## ARHGAP10 Rho GTPase activating protein 10, Equus caballus

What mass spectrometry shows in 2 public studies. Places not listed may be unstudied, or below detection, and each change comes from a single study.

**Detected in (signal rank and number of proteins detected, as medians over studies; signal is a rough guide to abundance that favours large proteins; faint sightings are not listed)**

- left ventricle [#1700 of 4500 (1 study)]
- right ventricle [#1700 of 4600 (1 study)]
- right atrium [#1900 of 4800 (1 study)]
- left atrium [#2100 of 4500 (1 study)]
- common digital extensor tendon [#2000 of 3800 (1 study)]
- superficial digital flexor tendon [#2300 of 4600 (1 study)]
- deep digital flexor tendon [#2200 of 3900 (1 study)]